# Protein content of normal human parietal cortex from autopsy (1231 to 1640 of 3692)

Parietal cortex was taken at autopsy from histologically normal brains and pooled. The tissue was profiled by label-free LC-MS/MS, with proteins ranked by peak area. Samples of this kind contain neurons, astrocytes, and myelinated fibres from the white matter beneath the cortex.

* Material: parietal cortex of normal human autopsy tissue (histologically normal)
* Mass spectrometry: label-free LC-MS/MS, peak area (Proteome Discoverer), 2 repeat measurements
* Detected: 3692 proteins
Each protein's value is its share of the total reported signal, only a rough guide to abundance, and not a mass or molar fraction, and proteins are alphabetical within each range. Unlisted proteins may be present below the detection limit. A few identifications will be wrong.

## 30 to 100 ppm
* ABI1, Abl interactor 1
* ABLIM1, Actin-binding LIM protein 1
* ACAA2, 3-ketoacyl-CoA thiolase, mitochondrial
* ACADSB, Short/branched chain specific acyl-CoA dehydrogenase, mitochondrial
* ACAN, Aggrecan core protein
* ACO1, Cytoplasmic aconitate hydratase
* ACOT1, Acyl-coenzyme A thioesterase 1
* ACOT8, Acyl-coenzyme A thioesterase 8
* ACSL3, Fatty acid CoA ligase Acsl3
* ACSL4, Long-chain-fatty-acid--CoA ligase 4
* ACSS1, Acetyl-coenzyme A synthetase 2-like, mitochondrial
* ACTR3B, Actin-related protein 3B
* ADISSP, Adipose-secreted signaling protein
* AGL, Glycogen debranching enzyme
* AGT, Angiotensinogen
* AKR1A1, Aldo-keto reductase family 1 member A1
* AKR1C3, Aldo-keto reductase family 1 member C3
* ANKFY1, Rabankyrin-5
* ANKRD26, Ankyrin repeat domain-containing protein 26
* ANKRD29, Ankyrin repeat domain-containing protein 29
* ANLN, Anillin
* ANXA1, Annexin A1
* AP1G1, AP-1 complex subunit gamma-1
* AP1M1, AP-1 complex subunit mu-1
* AP1M2, AP-1 complex subunit mu-2
* AP3S1, AP-3 complex subunit sigma-1
* APPL1, DCC-interacting protein 13-alpha
* ARFGAP1, ADP-ribosylation factor GTPase-activating protein 1
* ARFIP1, Arfaptin-1
* ARHGEF6, Rho guanine nucleotide exchange factor 6
* ARMC1, Armadillo repeat-containing protein 1
* ARMT1, Damage-control phosphatase ARMT1
* ARPC3, Actin-related protein 2/3 complex subunit 3
* ARRB1, Beta-arrestin-1
* ASPA, Aspartoacylase
* ATCAY, Caytaxin
* ATP1B3, Sodium/potassium-transporting ATPase subunit beta-3
* B3GLCT, Beta-1,3-glucosyltransferase
* BABAM2, BRISC and BRCA1-A complex member 2
* BAG6, Large proline-rich protein BAG6
* BAIAP2, BAR/IMD domain-containing adapter protein 2
* BCAS1, Breast carcinoma-amplified sequence 1
* BLVRA, Biliverdin reductase A
* BLVRB, Flavin reductase (NADPH)
* BMP2K, BMP-2-inducible protein kinase
* BRAF, Serine/threonine-protein kinase B-raf
* CAB39L, Calcium-binding protein 39-like
* CACNA2D1, Voltage-dependent calcium channel subunit alpha-2/delta-1
* CAPNS1, Calpain small subunit 1
* CAPZA1, F-actin-capping protein subunit alpha-1
* CARHSP1, Calcium-regulated heat-stable protein 1
* CARS1, Cysteine--tRNA ligase, cytoplasmic
* CASKIN1, Caskin-1
* CAT, Catalase
* CCNY, Cyclin-Y
* CD200, OX-2 membrane glycoprotein
* CDH13, Cadherin-13
* CDK1, Cyclin-dependent kinase 1
* CDK14, Cyclin-dependent kinase 14
* CDK15, Cyclin-dependent kinase 15
* CDK17, Cyclin-dependent kinase 17
* CDK18, Cyclin-dependent kinase 18
* CDK2, Cyclin-dependent kinase 2
* CDK4, Cyclin-dependent kinase 4
* CDK6, Cyclin-dependent kinase 6
* CDK9, Cyclin-dependent kinase 9
* CHCHD3, MICOS complex subunit MIC19
* CHCHD6, MICOS complex subunit MIC25
* CHL1, Neural cell adhesion molecule L1-like protein
* CHMP5, Charged multivesicular body protein 5
* CHMP6, Charged multivesicular body protein 6
* CHORDC1, Cysteine and histidine-rich domain-containing protein 1
* CHP1, Calcineurin B homologous protein 1
* CISD2, CDGSH iron-sulfur domain-containing protein 2
* CLIC4, Chloride intracellular channel protein 4
* CLIP2, CAP-Gly domain-containing linker protein 2
* CLSTN1, Calsyntenin-1
* CMBL, Carboxymethylenebutenolidase homolog
* CMPK1, UMP-CMP kinase
* CNN2, Calponin-2
* CNN3, Calponin-3
* COA3, Cytochrome c oxidase assembly factor 3 homolog, mitochondrial
* COPS4, COP9 signalosome complex subunit 4
* COPS7A, COP9 signalosome complex subunit 7a
* COPZ1, Coatomer subunit zeta-1
* COQ3, Ubiquinone biosynthesis O-methyltransferase, mitochondrial
* CORO1C, Coronin-1C
* CORO2B, Coronin-2B
* CP, Ceruloplasmin
* CPE, Carboxypeptidase E
* CTNNA1, Catenin alpha-1
* CTNND2, Catenin delta-2
* CTTN, Src substrate cortactin
* CUL5, Cullin-5
* CYB5R1, NADH-cytochrome b5 reductase 1
* CYTH1, Cytohesin-1
* CYTH3, Cytohesin-3
* CZIB, CXXC motif containing zinc binding protein
* DBI, Acyl-CoA-binding protein
* DBT, Lipoamide acyltransferase component of branched-chain alpha-keto acid dehydrogenase complex, mitochondrial
* DCTN4, Dynactin subunit 4
* DCXR, L-xylulose reductase
* DDX1, ATP-dependent RNA helicase DDX1
* DDX39A, ATP-dependent RNA helicase DDX39A
* DDX3Y, ATP-dependent RNA helicase DDX3Y
* DENR, Density-regulated protein
* DIRAS2, GTP-binding protein Di-Ras2
* DKK3, Dickkopf-related protein 3
* DMXL1, DmX-like protein 1
* DNAJB2, DnaJ homolog subfamily B member 2
* DNAJB4, DnaJ homolog subfamily B member 4
* DNAJC11, DnaJ homolog subfamily C member 11
* DNAJC25, DnaJ homolog subfamily C member 25
* DST, Dystonin
* DTD1, D-aminoacyl-tRNA deacylase 1
* DYNC1I1, Cytoplasmic dynein 1 intermediate chain 1
* DYNC1LI1, Cytoplasmic dynein 1 light intermediate chain 1
* EEA1, Early endosome antigen 1
* ELAVL2, ELAV-like protein 2
* EPDR1, Mammalian ependymin-related protein 1
* EPHB2, Ephrin type-B receptor 2
* EPHB4, Ephrin type-B receptor 4
* EPS15L1, Epidermal growth factor receptor substrate 15-like 1
* ERLIN2, Erlin-2
* ERP44, Endoplasmic reticulum resident protein 44
* ESRP1, Epithelial splicing regulatory protein 1
* ESRP2, Epithelial splicing regulatory protein 2
* EXOC3L4, Exocyst complex component 3-like protein 4
* FABP3, Fatty acid-binding protein, heart
* FABP7, Fatty acid-binding protein, brain
* FAM171A2, Protein FAM171A2
* FDPS, Farnesyl pyrophosphate synthase
* FECH, Ferrochelatase, mitochondrial
* FGF1, Fibroblast growth factor 1
* FGFR4, Fibroblast growth factor receptor 4
* FKBP8, Peptidyl-prolyl cis-trans isomerase FKBP8
* FMNL2, Formin-like protein 2
* FRRS1L, DOMON domain-containing protein FRRS1L
* FUOM, Fucose mutarotase
* FUS, RNA-binding protein FUS
* G6PD, Glucose-6-phosphate 1-dehydrogenase
* GABRB2, Gamma-aminobutyric acid receptor subunit beta-2
* GABRG2, Gamma-aminobutyric acid receptor subunit gamma-2
* GAPDHS, Glyceraldehyde-3-phosphate dehydrogenase, testis-specific
* GAS7, Growth arrest-specific protein 7
* GET3, ATPase GET3
* GIT2, ARF GTPase-activating protein GIT2
* GLOD4, Glyoxalase domain-containing protein 4
* GLRX, Glutaredoxin-1
* GMFB, Glia maturation factor beta
* GMPR2, GMP reductase 2
* GNG4, Guanine nucleotide-binding protein G(I)/G(S)/G(O) subunit gamma-4
* GPHN, Gephyrin
* GPR37L1, G-protein coupled receptor 37-like 1
* GPX4, Phospholipid hydroperoxide glutathione peroxidase GPX4
* GRIA2, Glutamate receptor 2
* GRIA3, Glutamate receptor 3
* GRIA4, Glutamate receptor 4
* GSK3B, Glycogen synthase kinase-3 beta
* GSR, Glutathione reductase, mitochondrial
* GSS, Glutathione synthetase
* GSTT2B, Glutathione S-transferase theta-2B
* GUCY1B1, Guanylate cyclase soluble subunit beta-1
* HDGF, Hepatoma-derived growth factor
* HEBP1, Heme-binding protein 1
* HINT2, Adenosine 5'-monophosphoramidase HINT2
* HMOX2, Heme oxygenase 2
* HNRNPF, Heterogeneous nuclear ribonucleoprotein F
* HOMER1, Homer protein homolog 1
* IARS1, Isoleucine--tRNA ligase, cytoplasmic
* ICAM5, Intercellular adhesion molecule 5
* IDH1, Isocitrate dehydrogenase [NADP] cytoplasmic
* ILF3, Interleukin enhancer-binding factor 3
* ILVBL, 2-hydroxyacyl-CoA lyase 2
* INPP1, Inositol polyphosphate 1-phosphatase
* IPO5, Importin-5
* IQSEC2, IQ motif and SEC7 domain-containing protein 2
* ITPKA, Inositol-trisphosphate 3-kinase A
* ITPR1, Inositol 1,4,5-trisphosphate-gated calcium channel ITPR1
* ITSN2, Intersectin-2
* KCNA4, Potassium voltage-gated channel subfamily A member 4
* KCTD12, BTB/POZ domain-containing protein KCTD12
* KHDRBS1, KH domain-containing, RNA-binding, signal transduction-associated protein 1
* KIF1A, Kinesin-like protein KIF1A
* KIF21A, Kinesin-like protein KIF21A
* KLC1, Kinesin light chain 1
* KRT77, Keratin, type II cytoskeletal 1b
* KYAT1, Kynurenine--oxoglutarate transaminase 1
* LAMTOR1, Ragulator complex protein LAMTOR1
* LAMTOR3, Ragulator complex protein LAMTOR3
* LANCL2, LanC-like protein 2
* LGALS3BP, Galectin-3-binding protein
* LHPP, Phospholysine phosphohistidine inorganic pyrophosphate phosphatase
* LLGL1, Lethal(2) giant larvae protein homolog 1
* LRPPRC, Leucine-rich PPR motif-containing protein, mitochondrial
* LRRC47, Leucine-rich repeat-containing protein 47
* LRRC57, Leucine-rich repeat-containing protein 57
* LTA4H, Leukotriene A-4 hydrolase
* LYRM4, LYR motif-containing protein 4
* MACF1, Microtubule-actin cross-linking factor 1, isoforms 1/2/3/4/5
* MAOA, Amine oxidase [flavin-containing] A
* MAP1LC3A, Microtubule-associated protein 1 light chain 3 alpha
* MAPRE1, Microtubule-associated protein RP/EB family member 1
* MARCKSL1, MARCKS-related protein
* ME2, NAD-dependent malic enzyme, mitochondrial
* MFN2, Mitofusin-2
* MGLL, Monoglyceride lipase
* MGST1, Microsomal glutathione S-transferase 1
* MINK1, Misshapen-like kinase 1
* MLC1, Membrane protein MLC1
* MMUT, Methylmalonyl-CoA mutase, mitochondrial
* MPC2, Mitochondrial pyruvate carrier 2
* MRAS, Ras-related protein M-Ras
* MT1H, Metallothionein-1H
* MTAP, S-methyl-5'-thioadenosine phosphorylase
* MTCL3, Microtubule cross-linking factor 3
* MTFR1L, Mitochondrial fission regulator 1-like
* MYO5C, Unconventional myosin-Vc
* NAGK, N-acetyl-D-glucosamine kinase
* NAMPT, Nicotinamide phosphoribosyltransferase
* NCKAP1, Nck-associated protein 1
* NDUFA11, NADH dehydrogenase [ubiquinone] 1 alpha subcomplex subunit 11
* NFS1, Cysteine desulfurase
* NIF3L1, NIF3-like protein 1
* NPM1, Nucleophosmin
* NQO1, NAD(P)H dehydrogenase [quinone] 1
* NQO2, Ribosyldihydronicotinamide dehydrogenase [quinone]
* NRXN1, Neurexin-1
* NRXN3, Neurexin-3
* NUDT21, Cleavage and polyadenylation specificity factor subunit 5
* OPALIN, Opalin
* OSBPL1A, Oxysterol-binding protein-related protein 1
* PABPC4, Polyadenylate-binding protein 4
* PALS2, Protein PALS2
* PARP1, Poly [ADP-ribose] polymerase 1
* PBXIP1, Pre-B-cell leukemia transcription factor-interacting protein 1
* PCBP4, Poly(rC)-binding protein 4
* PCCA, Propionyl-CoA carboxylase alpha chain, mitochondrial
* PCYT2, Ethanolamine-phosphate cytidylyltransferase
* PDE1B, Dual specificity calcium/calmodulin-dependent 3',5'-cyclic nucleotide phosphodiesterase 1B
* PDE2A, cGMP-dependent 3',5'-cyclic phosphodiesterase
* PDHA2, Pyruvate dehydrogenase E1 component subunit alpha, testis-specific form, mitochondrial
* PDK3, [Pyruvate dehydrogenase (acetyl-transferring)] kinase isozyme 3, mitochondrial
* PGP, Glycerol-3-phosphate phosphatase
* PHF24, PHD finger protein 24
* PI4KA, Phosphatidylinositol 4-kinase alpha
* PICK1, PRKCA-binding protein
* PIK3C3, Phosphatidylinositol 3-kinase catalytic subunit type 3
* PIP5K1C, Phosphatidylinositol 4-phosphate 5-kinase type-1 gamma
* PLCXD3, PI-PLC X domain-containing protein 3
* PLD3, 5'-3' exonuclease PLD3
* PLEKHB1, Pleckstrin homology domain-containing family B member 1
* PLS3, Plastin-3
* PLXNA1, Plexin-A1
* PLXNA3, Plexin-A3
* PMPCB, Mitochondrial-processing peptidase subunit beta
* PON2, Serum paraoxonase/arylesterase 2
* PPA2, Inorganic pyrophosphatase 2, mitochondrial
* PPP2R2C, Serine/threonine-protein phosphatase 2A 55 kDa regulatory subunit B gamma isoform
* PPP2R5B, Serine/threonine-protein phosphatase 2A 56 kDa regulatory subunit beta isoform
* PPP2R5E, Serine/threonine-protein phosphatase 2A 56 kDa regulatory subunit epsilon isoform
* PPP3R1, Calcineurin subunit B type 1
* PRAF2, PRA1 family protein 2
* PRKAR1A, cAMP-dependent protein kinase type I-alpha regulatory subunit
* PRKDC, DNA-dependent protein kinase catalytic subunit
* PRKRA, Interferon-inducible double-stranded RNA-dependent protein kinase activator A
* PRNP, Major prion protein
* PRPSAP1, Phosphoribosyl pyrophosphate synthase-associated protein 1
* PRPSAP2, Phosphoribosyl pyrophosphate synthase-associated protein 2
* PSIP1, PC4 and SFRS1-interacting protein
* PSMA1, Proteasome subunit alpha type-1
* PSMA7, Proteasome subunit alpha type-7
* PSMB1, Proteasome subunit beta type-1
* PSMC1, 26S proteasome regulatory subunit 4
* PSMC2, 26S proteasome regulatory subunit 7
* PSMC5, 26S proteasome regulatory subunit 8
* PSMC6, 26S proteasome regulatory subunit 10B
* PSMD1, 26S proteasome non-ATPase regulatory subunit 1
* PSMD11, 26S proteasome non-ATPase regulatory subunit 11
* PTGR1, Prostaglandin reductase 1
* PTGR3, Prostaglandin reductase 3
* PTPN11, Tyrosine-protein phosphatase non-receptor type 11
* PTPN23, Tyrosine-protein phosphatase non-receptor type 23
* PTPRS, Receptor-type tyrosine-protein phosphatase S
* PTRHD1, Putative peptidyl-tRNA hydrolase PTRHD1
* PZP, Pregnancy zone protein
* RAB21, Ras-related protein Rab-21
* RAB23, Ras-related protein Rab-23
* RAB31, Ras-related protein Rab-31
* RABGGTA, Geranylgeranyl transferase type-2 subunit alpha
* RAD23A, UV excision repair protein RAD23 homolog A
* RAD23B, UV excision repair protein RAD23 homolog B
* RAP1GAP, Rap1 GTPase-activating protein 1
* RAPGEF2, Rap guanine nucleotide exchange factor 2
* RBFOX3, RNA binding protein fox-1 homolog 3
* RBX1, E3 ubiquitin-protein ligase RBX1
* RCN1, Reticulocalbin-1
* RCN2, Reticulocalbin-2
* REEP5, Receptor expression-enhancing protein 5
* RGS7BP, Regulator of G-protein signaling 7-binding protein
* ROCK1, Rho-associated protein kinase 1
* ROCK2, Rho-associated protein kinase 2
* ROGDI, Protein rogdi homolog
* RPA3, Replication protein A 14 kDa subunit
* RPE, Ribulose-phosphate 3-epimerase
* RPL19, Large ribosomal subunit protein eL19
* RPL26, Large ribosomal subunit protein uL24
* RPL27, Large ribosomal subunit protein eL27
* RPL3, Large ribosomal subunit protein uL3
* RPL32, Large ribosomal subunit protein eL32
* RPL35, Large ribosomal subunit protein uL29
* RPL36AL, Ribosomal protein eL42-like
* RPN1, Dolichyl-diphosphooligosaccharide--protein glycosyltransferase subunit 1
* RPS12, Small ribosomal subunit protein eS12
* RPS15A, Small ribosomal subunit protein uS8
* RPS19, Small ribosomal subunit protein eS19
* RPS23, Small ribosomal subunit protein uS12
* RPS4X, Small ribosomal subunit protein eS4, X isoform
* RPS6KA1, Ribosomal protein S6 kinase alpha-1
* RPS6KA3, Ribosomal protein S6 kinase alpha-3
* RPS8, Small ribosomal subunit protein eS8
* RTCA, RNA 3'-terminal phosphate cyclase
* RTCB, RNA-splicing ligase RtcB homolog
* RTRAF, RNA transcription, translation and transport factor protein
* RUFY2, RUN and FYVE domain-containing protein 2
* RYR2, Ryanodine receptor 2
* SACM1L, Phosphatidylinositol-3-phosphatase SAC1
* SAR1A, Small COPII coat GTPase SAR1A
* SBF1, Myotubularin-related protein 5
* SCAI, Protein SCAI
* SCG3, Secretogranin-3
* SCG5, Neuroendocrine protein 7B2
* SCN2B, Sodium channel regulatory subunit beta-2
* SCO1, Protein SCO1 homolog, mitochondrial
* SEC14L2, SEC14-like protein 2
* SEC23A, Protein transport protein Sec23A
* SEC31A, Protein transport protein Sec31A
* SET, Protein SET
* SFXN5, Sideroflexin-5
* SGTA, Small glutamine-rich tetratricopeptide repeat-containing protein alpha
* SGTB, Small glutamine-rich tetratricopeptide repeat-containing protein beta
* SH3BGRL3, SH3 domain-binding glutamic acid-rich-like protein 3
* SIRPG, Signal-regulatory protein gamma
* SLC12A2, Solute carrier family 12 member 2
* SLC17A6, Vesicular glutamate transporter 2
* SLC1A4, Neutral amino acid transporter A
* SLC2A1, Solute carrier family 2, facilitated glucose transporter member 1
* SLC2A3, Solute carrier family 2, facilitated glucose transporter member 3
* SLC44A2, Choline transporter-like protein 2
* SLC6A11, Sodium- and chloride-dependent GABA transporter 3
* SMS, Spermine synthase
* SNRPD3, Small nuclear ribonucleoprotein Sm D3
* SNTA1, Alpha-1-syntrophin
* SNX12, Sorting nexin-12
* SNX4, Sorting nexin-4
* SOD2, Superoxide dismutase [Mn], mitochondrial
* SORBS1, Sorbin and SH3 domain-containing protein 1
* SORD, Sorbitol dehydrogenase
* SORT1, Sortilin
* SPARCL1, SPARC-like protein 1
* SPART, Spartin
* SPP1, Osteopontin
* SPR, Sepiapterin reductase
* SRC, Proto-oncogene tyrosine-protein kinase Src
* SRCIN1, SRC kinase signaling inhibitor 1
* SRP9, Signal recognition particle 9 kDa protein
* SRSF2, Serine/arginine-rich splicing factor 2
* SRSF7, Serine/arginine-rich splicing factor 7
* STAM, Signal transducing adapter molecule 1
* STK39, STE20/SPS1-related proline-alanine-rich protein kinase
* STOML2, Stomatin-like protein 2, mitochondrial
* STRAP, Serine-threonine kinase receptor-associated protein
* STXBP5L, Syntaxin-binding protein 5-like
* SUGT1, Protein SGT1 homolog
* SULT4A1, Sulfotransferase 4A1
* SYT5, Synaptotagmin-5
* TACO1, Translational activator of cytochrome c oxidase 1
* TBCB, Tubulin-folding cofactor B
* TBCD, Tubulin-specific chaperone D
* TFAM, Transcription factor A, mitochondrial
* TIAM2, Rho guanine nucleotide exchange factor TIAM2
* TIGAR, Fructose-2,6-bisphosphatase TIGAR
* TIMM13, Mitochondrial import inner membrane translocase subunit Tim13
* TIMM50, Mitochondrial import inner membrane translocase subunit TIM50
* TLN1, Talin-1
* TMED7, Transmembrane emp24 domain-containing protein 7
* TMEM109, Voltage-gated monoatomic cation channel TMEM109
* TMEM65, Transmembrane protein 65
* TMPO, Lamina-associated polypeptide 2, isoforms beta/gamma
* TMX3, Protein disulfide-isomerase TMX3
* TMX4, Thioredoxin-related transmembrane protein 4
* TNC, Tenascin
* TNPO2, Transportin-2
* TOM1, Target of Myb1 membrane trafficking protein
* TPD52L2, Tumor protein D54
* TSFM, Elongation factor Ts, mitochondrial
* TSPAN6, Tetraspanin-6
* TUSC2, Tumor suppressor candidate 2
* UBA3, NEDD8-activating enzyme E1 catalytic subunit
* UBE2O, (E3-independent) E2 ubiquitin-conjugating enzyme
* UBL4A, Ubiquitin-like protein 4A
* UBQLN1, Ubiquilin-1
* UGT1A10, UDP-glucuronosyltransferase 1A10
* USP7, Ubiquitin carboxyl-terminal hydrolase 7
* VAT1, Synaptic vesicle membrane protein VAT-1 homolog
* VPS45, Vacuolar protein sorting-associated protein 45
* VPS4A, Vacuolar protein sorting-associated protein 4A
* VTA1, Vacuolar protein sorting-associated protein VTA1 homolog
* XPNPEP1, Xaa-Pro aminopeptidase 1
* XPO1, Exportin-1